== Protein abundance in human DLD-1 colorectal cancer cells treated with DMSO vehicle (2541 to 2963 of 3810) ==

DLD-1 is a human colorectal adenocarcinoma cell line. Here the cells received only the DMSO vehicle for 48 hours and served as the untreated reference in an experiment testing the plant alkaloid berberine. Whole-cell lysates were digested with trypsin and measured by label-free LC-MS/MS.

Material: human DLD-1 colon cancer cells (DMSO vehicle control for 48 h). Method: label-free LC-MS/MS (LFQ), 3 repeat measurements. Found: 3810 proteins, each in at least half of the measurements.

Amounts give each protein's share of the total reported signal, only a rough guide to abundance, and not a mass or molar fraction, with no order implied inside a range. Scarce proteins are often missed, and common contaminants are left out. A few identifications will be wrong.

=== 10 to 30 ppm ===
gene,protein_name
ABCB1,ATP-dependent translocase ABCB1
ABCF3,ATP-binding cassette sub-family F member 3
ABLIM1,Actin-binding LIM protein 1
ABRACL,Costars family protein ABRACL
ACSL4,Long-chain-fatty-acid--CoA ligase 4
ACYP1,Acylphosphatase-1
ADPGK,ADP-dependent glucokinase
ADPRS,ADP-ribosylhydrolase ARH3
AFG2A,ATPase family gene 2 protein homolog A
AGK,"Acylglycerol kinase, mitochondrial"
AJUBA,LIM domain-containing protein ajuba
ALDH16A1,Aldehyde dehydrogenase family 16 member A1
ANAPC7,Anaphase-promoting complex subunit 7
ANKFY1,Rabankyrin-5
AP1M1,AP-1 complex subunit mu-1
APIP,Methylthioribulose-1-phosphate dehydratase
ARAP1,"Arf-GAP with Rho-GAP domain, ANK repeat and PH domain-containing protein 1"
ARFGAP1,ADP-ribosylation factor GTPase-activating protein 1
ARHGAP35,Rho GTPase-activating protein 35
ARHGEF2,Rho guanine nucleotide exchange factor 2
ARHGEF7,Rho guanine nucleotide exchange factor 7
ARK2N,Protein ARK2N
ARL2,ADP-ribosylation factor-like protein 2
ASCC3,Activating signal cointegrator 1 complex subunit 3
ASF1B,Histone chaperone ASF1B
ASH2L,Set1/Ash2 histone methyltransferase complex subunit ASH2
ASL,Argininosuccinate lyase
ASPSCR1,Tether containing UBX domain for GLUT4
ATG16L1,Autophagy-related protein 16-1
ATP6V0D1,V-type proton ATPase subunit d 1
ATXN2,Ataxin-2
B4GALT1,"Beta-1,4-galactosyltransferase 1"
BCAR1,Breast cancer anti-estrogen resistance protein 1
BCL2L13,Bcl-2-like protein 13
BCL2L15,Bcl-2-like protein 15
BDH1,"D-beta-hydroxybutyrate dehydrogenase, mitochondrial"
BPNT2,"Golgi-resident adenosine 3',5'-bisphosphate 3'-phosphatase"
BRI3BP,BRI3-binding protein
BUD23,18S rRNA (guanine-N(7))-methyltransferase
C12orf57,Protein C10
C2orf49,Ashwin
CARMIL1,F-actin-uncapping protein LRRC16A
CASP8,Caspase-8
CAVIN1,Caveolae-associated protein 1
CCDC12,Coiled-coil domain-containing protein 12
CCDC25,Coiled-coil domain-containing protein 25
CCS,Copper chaperone for superoxide dismutase
CD55,Complement decay-accelerating factor
CDC40,Pre-mRNA-processing factor 17
CDC42BPG,Serine/threonine-protein kinase MRCK gamma
CDK2,Cyclin-dependent kinase 2
CDK2AP1/CDK2AP2,Cyclin-dependent kinase 2-associated protein 1
CDX2,Homeobox protein CDX-2
CENPV,Centromere protein V
CERS2,Ceramide synthase 2
CFAP20,Cilia- and flagella-associated protein 20
CGN,Cingulin
CHAF1B,Chromatin assembly factor 1 subunit B
CHD1,Chromodomain-helicase-DNA-binding protein 1
CHMP7,Charged multivesicular body protein 7
CHP1,Calcineurin B homologous protein 1
CLASP1,CLIP-associating protein 1
CLNS1A,Methylosome subunit pICln
CNOT3,CCR4-NOT transcription complex subunit 3
CNOT9,CCR4-NOT transcription complex subunit 9
COA3,"Cytochrome c oxidase assembly factor 3 homolog, mitochondrial"
COG2,Conserved oligomeric Golgi complex subunit 2
COIL,Coilin
COMMD3,COMM domain-containing protein 3
COMMD4,COMM domain-containing protein 4
COPS7B,COP9 signalosome complex subunit 7b
CREB1/ATF1,Cyclic AMP-responsive element-binding protein 1
CRELD2,Protein disulfide isomerase CRELD2
CRYZL1,Quinone oxidoreductase-like protein 1
CSK,Tyrosine-protein kinase CSK
CTSA,Lysosomal protective protein
CTSC,Dipeptidyl peptidase 1
CTSL,Procathepsin L
CUEDC2,CUE domain-containing protein 2
CUX1,Protein CASP
CWC15,Spliceosome-associated protein CWC15 homolog
CWC22,Pre-mRNA-splicing factor CWC22 homolog
CYP51A1,Lanosterol 14-alpha demethylase
DBR1,Lariat debranching enzyme
DCK,Deoxycytidine kinase
DCP1A,mRNA-decapping enzyme 1A
DDAH2,Putative hydrolase DDAH2
DDI2,Protein DDI1 homolog 2
DDX20,Probable ATP-dependent RNA helicase DDX20
DDX41,Probable ATP-dependent RNA helicase DDX41
DDX56,Probable ATP-dependent RNA helicase DDX56
DENND4C,DENN domain-containing protein 4C
DERL1,Derlin-1
DHRS7,Dehydrogenase/reductase SDR family member 7
DIDO1,Death-inducer obliterator 1
DIP2B,Disco-interacting protein 2 homolog B
DNAJC10,DnaJ homolog subfamily C member 10
DNAJC17,DnaJ homolog subfamily C member 17
DNASE2,Deoxyribonuclease-2-alpha
DPP7,Dipeptidyl peptidase 2
DPP9,Dipeptidyl peptidase 9
DST,Dystonin
DYNLRB1,Dynein light chain roadblock-type 1
DYNLT1,Dynein light chain Tctex-type 1
DYNLT3,Dynein light chain Tctex-type 3
EFR3A,Protein EFR3 homolog A
EIPR1,EARP and GARP complex-interacting protein 1
ELMOD2,ELMO domain-containing protein 2
EMC7,Endoplasmic reticulum membrane protein complex subunit 7
EMC8,ER membrane protein complex subunit 8
EPS15L1,Epidermal growth factor receptor substrate 15-like 1
EPS8L3,Epidermal growth factor receptor kinase substrate 8-like protein 3
ERG28,Ergosterol biosynthetic protein 28 homolog
ESYT2,Extended synaptotagmin-2
EXOC7,Exocyst complex component 7
EXOSC9,Exosome complex component RRP45
FADD,FAS-associated death domain protein
FAHD2A/FAHD2B,"Oxaloacetate tautomerase FAHD2A, mitochondrial"
FAM114A2,Protein FAM114A2
FANCI,Fanconi anemia group I protein
FAR1,Fatty acyl-CoA reductase 1
FDX1,"Adrenodoxin, mitochondrial"
FECH,"Ferrochelatase, mitochondrial"
FHL3,Four and a half LIM domains protein 3
FIS1,Mitochondrial fission 1 protein
FKBP15,FK506-binding protein 15
FKBP9,Peptidyl-prolyl cis-trans isomerase FKBP9
FMR1,Fragile X messenger ribonucleoprotein 1
FNBP1L,Formin-binding protein 1-like
FRYL,Protein furry homolog-like
FTO,Alpha-ketoglutarate-dependent dioxygenase FTO
GADD45GIP1,Large ribosomal subunit protein mL64
GALM,Galactose mutarotase
GATAD2B,Transcriptional repressor p66-beta
GATD1,Glutamine amidotransferase-like class 1 domain-containing protein 1
GCLM,Glutamate--cysteine ligase regulatory subunit
GEMIN4,Gem-associated protein 4
GET4,Golgi to ER traffic protein 4 homolog
GINS2,DNA replication complex GINS protein PSF2
GINS4,DNA replication complex GINS protein SLD5
GM2A,Ganglioside GM2 activator
GOLM1,Golgi membrane protein 1
GPD1L,Glycerol-3-phosphate dehydrogenase 1-like protein
GSK3A,Glycogen synthase kinase-3 alpha
GSK3B,Glycogen synthase kinase-3 beta
GTF2E1,General transcription factor IIE subunit 1
GTF2E2,Transcription initiation factor IIE subunit beta
GTF3C1,General transcription factor 3C polypeptide 1
GTF3C2,General transcription factor 3C polypeptide 2
GTF3C5,General transcription factor 3C polypeptide 5
GTPBP1,GTP-binding protein 1
GULP1,PTB domain-containing engulfment adapter protein 1
HDDC2,5'-deoxynucleotidase HDDC2
HIP1R,Huntingtin-interacting protein 1-related protein
HLCS,Biotin--protein ligase
HS1BP3,HCLS1-binding protein 3
IFIT5,Interferon-induced protein with tetratricopeptide repeats 5
IMP4,U3 small nucleolar ribonucleoprotein protein IMP4
IPO8,Importin-8
IRGQ,Immunity-related GTPase family Q protein
ISCU,Iron-sulfur cluster assembly enzyme ISCU
ISOC2,Isochorismatase domain-containing protein 2
ITGB5,Integrin beta-5
KCMF1,E3 ubiquitin-protein ligase KCMF1
KDELR1,ER lumen protein-retaining receptor 1
KGD4,Alpha-ketoglutarate dehydrogenase component 4
KNOP1,Lysine-rich nucleolar protein 1
KRI1,Protein KRI1 homolog
LACTB,"Serine beta-lactamase-like protein LACTB, mitochondrial"
LAMTOR1,Ragulator complex protein LAMTOR1
LAMTOR2,Ragulator complex protein LAMTOR2
LAMTOR3,Ragulator complex protein LAMTOR3
LANCL2,LanC-like protein 2
LCN2,Neutrophil gelatinase-associated lipocalin
LEMD3,Inner nuclear membrane protein Man1
LEO1,RNA polymerase-associated protein LEO1
LIG3,DNA ligase 3
LLGL1,Lethal(2) giant larvae protein homolog 1
LLPH,Protein LLP homolog
LRRC1,Leucine-rich repeat-containing protein 1
LRSAM1,E3 ubiquitin-protein ligase LRSAM1
LRWD1,Leucine-rich repeat and WD repeat-containing protein 1
LSM14B,Protein LSM14 homolog B
LTN1,E3 ubiquitin-protein ligase listerin
LTV1,Protein LTV1 homolog
MACROH2A2,Core histone macro-H2A.2
MAD1L1,Mitotic spindle assembly checkpoint protein MAD1
MAK16,Protein MAK16 homolog
MAP2K3,Dual specificity mitogen-activated protein kinase kinase 3
MAP3K20,Mitogen-activated protein kinase kinase kinase 20
MAPK13,Mitogen-activated protein kinase 13
MAPK3,Mitogen-activated protein kinase 3
MAZ,Myc-associated zinc finger protein
MBD2,Methyl-CpG-binding domain protein 2
MBD3,Methyl-CpG-binding domain protein 3
MECP2,Methyl-CpG-binding protein 2
METTL26,Methyltransferase-like 26
METTL3,N(6)-adenosine-methyltransferase catalytic subunit METTL3
MICOS13,MICOS complex subunit MIC13
MINPP1,Multiple inositol polyphosphate phosphatase 1
MIPEP,Mitochondrial intermediate peptidase
MMUT,"Methylmalonyl-CoA mutase, mitochondrial"
MNAT1,CDK-activating kinase assembly factor MAT1
MOB4,MOB-like protein phocein
MRPL10,Large ribosomal subunit protein uL10m
MRPL14,Large ribosomal subunit protein uL14m
MRPL21,Large ribosomal subunit protein bL21m
MRPL24,Large ribosomal subunit protein uL24m
MRPL27,Large ribosomal subunit protein bL27m
MRPL28,Large ribosomal subunit protein bL28m
MRPL30,Large ribosomal subunit protein uL30m
MRPL9,Large ribosomal subunit protein bL9m
MRPS10,Small ribosomal subunit protein uS10m
MRPS25,Small ribosomal subunit protein mS25
MRPS30,Large ribosomal subunit protein mL65
MRRF,"Ribosome-recycling factor, mitochondrial"
MT-ATP6,ATP synthase F(0) complex subunit a
MT-CO3,Cytochrome c oxidase subunit 3
MTHFS,5-formyltetrahydrofolate cyclo-ligase
MTX1,Metaxin-1
MTX2,Metaxin-2
NAGA,Alpha-N-acetylgalactosaminidase
NCAPD3,Condensin-2 complex subunit D3
NCBP2,Nuclear cap-binding protein subunit 2
NDUFA2,NADH dehydrogenase [ubiquinone] 1 alpha subcomplex subunit 2
NDUFA6,NADH dehydrogenase [ubiquinone] 1 alpha subcomplex subunit 6
NDUFA7,NADH dehydrogenase [ubiquinone] 1 alpha subcomplex subunit 7
NDUFB4,NADH dehydrogenase [ubiquinone] 1 beta subcomplex subunit 4
NDUFB5,"NADH dehydrogenase [ubiquinone] 1 beta subcomplex subunit 5, mitochondrial"
NDUFB7,NADH dehydrogenase [ubiquinone] 1 beta subcomplex subunit 7
NDUFS7,"NADH dehydrogenase [ubiquinone] iron-sulfur protein 7, mitochondrial"
NEBL,Nebulette
NELFCD,Negative elongation factor C/D
NEMF,Ribosome quality control complex subunit NEMF
NFS1,Cysteine desulfurase
NFYC,Nuclear transcription factor Y subunit gamma
NIPBL,Nipped-B-like protein
NIPSNAP2,Protein NipSnap homolog 2
NLE1,Notchless protein homolog 1
NME7,Nucleoside diphosphate kinase homolog 7
NMNAT1,Nicotinamide/nicotinic acid mononucleotide adenylyltransferase 1
NOL9,Polynucleotide 5'-hydroxyl-kinase NOL9
NOP53,Ribosome biogenesis protein NOP53
NOP9,Nucleolar protein 9
NPTN,Neuroplastin
NSUN5,28S rRNA (cytosine-C(5))-methyltransferase
NTPCR,Cancer-related nucleoside-triphosphatase
NUDT1,Oxidized purine nucleoside triphosphate hydrolase
NUDT9,"ADP-ribose pyrophosphatase, mitochondrial"
NUP188,Nucleoporin NUP188
OARD1,ADP-ribose glycohydrolase OARD1
OAS3,2'-5'-oligoadenylate synthase 3
OPTN,Optineurin
OTUD6B,Deubiquitinase OTUD6B
OXA1L,Mitochondrial inner membrane protein OXA1L
PAIP2,Polyadenylate-binding protein-interacting protein 2
PAK1IP1,p21-activated protein kinase-interacting protein 1
PANK4,4'-phosphopantetheine phosphatase
PAXX,Protein PAXX
PBDC1,Protein PBDC1
PCID2,PCI domain-containing protein 2
PEX14,Peroxisomal membrane protein PEX14
PEX19,Peroxisomal biogenesis factor 19
PGGT1B,Geranylgeranyl transferase type-1 subunit beta
PINX1,PIN2/TERF1-interacting telomerase inhibitor 1
PITHD1,PITH domain-containing protein 1
PLP2,Proteolipid protein 2
PMVK,Phosphomevalonate kinase
POFUT1,GDP-fucose protein O-fucosyltransferase 1
POGLUT3,Protein O-glucosyltransferase 3
POLD2,DNA polymerase delta subunit 2
POLR2D,DNA-directed RNA polymerase II subunit RPB4
POLR2I,DNA-directed RNA polymerase II subunit RPB9
POLR2L,"DNA-directed RNA polymerases I, II, and III subunit RPABC5"
PPAN,Suppressor of SWI4 1 homolog
PPFIA1,Liprin-alpha-1
PPHLN1,Periphilin-1
PPIL3,Peptidyl-prolyl cis-trans isomerase-like 3
PPP1R10,Serine/threonine-protein phosphatase 1 regulatory subunit 10
PPP1R13L,RelA-associated inhibitor
PPP1R14B,Protein phosphatase 1 regulatory subunit 14B
PPP4R1,Serine/threonine-protein phosphatase 4 regulatory subunit 1
PPP6R1,Serine/threonine-protein phosphatase 6 regulatory subunit 1
PPP6R2,Serine/threonine-protein phosphatase 6 regulatory subunit 2
PRCP,Lysosomal Pro-X carboxypeptidase
PREB,Guanine nucleotide-exchange factor SEC12
PRKACA,cAMP-dependent protein kinase catalytic subunit alpha
PRKCI,Protein kinase C iota type
PROCR,Endothelial protein C receptor
PRP4K,Serine/threonine-protein kinase PRP4 homolog
PRPF38A,Pre-mRNA-splicing factor 38A
PRPSAP1,Phosphoribosyl pyrophosphate synthase-associated protein 1
PRTFDC1,Phosphoribosyltransferase domain-containing protein 1
PSME3IP1,PSME3-interacting protein
PSMG2,Proteasome assembly chaperone 2
PTGR1,Prostaglandin reductase 1
PTK2,Focal adhesion kinase 1
PTPN6,Tyrosine-protein phosphatase non-receptor type 6
PVR,Poliovirus receptor
PYGL,"Glycogen phosphorylase, liver form"
QTRT1,Queuine tRNA-ribosyltransferase catalytic subunit 1
RAB13,Ras-related protein Rab-13
RAB5A,Ras-related protein Rab-5A
RAB8B,Ras-related protein Rab-8B
RAD18,E3 ubiquitin-protein ligase RAD18
RAP1A,Ras-related protein Rap-1A
RAP2B,Ras-related protein Rap-2b
RAP2C,Ras-related protein Rap-2c
RDH13,Retinol dehydrogenase 13
RELCH,RAB11-binding protein RELCH
REPIN1,DNA-binding protein REPIN1
RER1,Protein RER1
RHEB,GTP-binding protein Rheb
RIDA,2-iminobutanoate/2-iminopropanoate deaminase
RNF114,E3 ubiquitin-protein ligase RNF114
RNF126,E3 ubiquitin-protein ligase RNF126
RNGTT,mRNA-capping enzyme
RPIA,Ribose-5-phosphate isomerase
RPS6KA3,Ribosomal protein S6 kinase alpha-3
RRP7A,Ribosomal RNA-processing protein 7 homolog A
RSF1,Remodeling and spacing factor 1
RTN3,Reticulon-3
RUFY1,RUN and FYVE domain-containing protein 1
SAP30BP,SAP30-binding protein
SCAMP1,Secretory carrier-associated membrane protein 1
SCAMP2,Secretory carrier-associated membrane protein 2
SCO1,"Protein SCO1 homolog, mitochondrial"
SCOC,Short coiled-coil protein
SCRN2,Secernin-2
SCYL1,N-terminal kinase-like protein
SCYL2,SCY1-like protein 2
SEC24B,Protein transport protein Sec24B
SEC24D,Protein transport protein Sec24D
SERPINB5,Serpin B5
SETD3,Actin-histidine N-methyltransferase
SETD7,Histone-lysine N-methyltransferase SETD7
SH2D4A,SH2 domain-containing protein 4A
SH3BGRL2,SH3 domain-binding glutamic acid-rich-like protein 2
SH3BP1,SH3 domain-binding protein 1
SHC1,SHC-transforming protein 1
SIPA1L1,Signal-induced proliferation-associated 1-like protein 1
SLC16A3,Monocarboxylate transporter 4
SLC25A12,"Electrogenic aspartate/glutamate antiporter SLC25A12, mitochondrial"
SLC27A4,Long-chain fatty acid transport protein 4
SLC35A4,SLC35A4 upstream open reading frame protein
SLC38A1,Sodium-coupled neutral amino acid symporter 1
SLC38A2,Sodium-coupled neutral amino acid symporter 2
SLC7A1,High affinity cationic amino acid transporter 1
SMAD2/SMAD3,Mothers against decapentaplegic homolog 2
SMAD4,Mothers against decapentaplegic homolog 4
SMARCB1,SWI/SNF-related matrix-associated actin-dependent regulator of chromatin subfamily B member 1
SMPDL3B,Acid sphingomyelinase-like phosphodiesterase 3b
SNX12,Sorting nexin-12
SP100,Nuclear autoantigen Sp-100
SPAG7,Sperm-associated antigen 7
SPC24,Kinetochore protein Spc24
SPCS1,Signal peptidase complex subunit 1
SPOUT1,28S rRNA (uridine-N(3))-methyltransferase
SREK1,Splicing regulatory glutamine/lysine-rich protein 1
SSU72,RNA polymerase II subunit A C-terminal domain phosphatase SSU72
STAG2,Cohesin subunit SA-2
STK39,STE20/SPS1-related proline-alanine-rich protein kinase
STX17,Syntaxin-17
STX7,Syntaxin-7
SYNJ2BP,Synaptojanin-2-binding protein
SZRD1,SUZ RNA-binding domain-containing
TAB1,TGF-beta-activated kinase 1 and MAP3K7-binding protein 1
TACC1,Transforming acidic coiled-coil-containing protein 1
TAOK1,Serine/threonine-protein kinase TAO1
TAP1,Antigen peptide transporter 1
TAPBP,Tapasin
TATDN1,Deoxyribonuclease TATDN1
TAX1BP3,Tax1-binding protein 3
TBC1D4,TBC1 domain family member 4
TCEAL4,Transcription elongation factor A protein-like 4
TERF2IP,Telomeric repeat-binding factor 2-interacting protein 1
TEX10,Testis-expressed protein 10
THOC5,THO complex subunit 5
THOC7,THO complex subunit 7
THUMPD3,tRNA (guanine(6)-N(2))-methyltransferase THUMP3
THYN1,Thymocyte nuclear protein 1
TIMM8A,Mitochondrial import inner membrane translocase subunit Tim8 A
TM9SF4,Transmembrane 9 superfamily member 4
TMED5,Transmembrane emp24 domain-containing protein 5
TMEM214,Transmembrane protein 214
TMEM87A,Transmembrane protein 87A
TMX3,Protein disulfide-isomerase TMX3
TNS4,Tensin-4
TOE1,Target of EGR1 protein 1
TOX4,TOX high mobility group box family member 4
TPX2,Targeting protein for Xklp2
TRIM21,E3 ubiquitin-protein ligase TRIM21
TRIM26,Tripartite motif-containing protein 26
TRIM32,E3 ubiquitin-protein ligase TRIM32
TRIP10,Cdc42-interacting protein 4
TRUB1,Pseudouridylate synthase TRUB1
TTC19,"Tetratricopeptide repeat protein 19, mitochondrial"
TTI1,TELO2-interacting protein 1 homolog
TUBGCP3,Gamma-tubulin complex component 3
TXLNG,Gamma-taxilin
TXNL4A,Thioredoxin-like protein 4A
UAP1,UDP-N-acetylhexosamine pyrophosphorylase
UBE2C,Ubiquitin-conjugating enzyme E2 C
UBE2H,Ubiquitin-conjugating enzyme E2 H
UBE2T,Ubiquitin-conjugating enzyme E2 T
UBE4A,Ubiquitin conjugation factor E4 A
UBR7,Putative E3 ubiquitin-protein ligase UBR7
UFC1,Ubiquitin-fold modifier-conjugating enzyme 1
USP8,Ubiquitin carboxyl-terminal hydrolase 8
VIL1,Villin-1
VIRMA,Protein virilizer homolog
VPS25,Vacuolar protein-sorting-associated protein 25
VPS37B,Vacuolar protein sorting-associated protein 37B
WASHC4,WASH complex subunit 4
WASHC5,WASH complex subunit 5
WDR26,WD repeat-containing protein 26
WDR33,pre-mRNA 3' end processing protein WDR33
WDR46,WD repeat-containing protein 46
WFS1,Wolframin
WNK1,Serine/threonine-protein kinase WNK1
XPNPEP3,Xaa-Pro aminopeptidase 3
YTHDC2,3'-5' RNA helicase YTHDC2
ZC3H4,Zinc finger CCCH domain-containing protein 4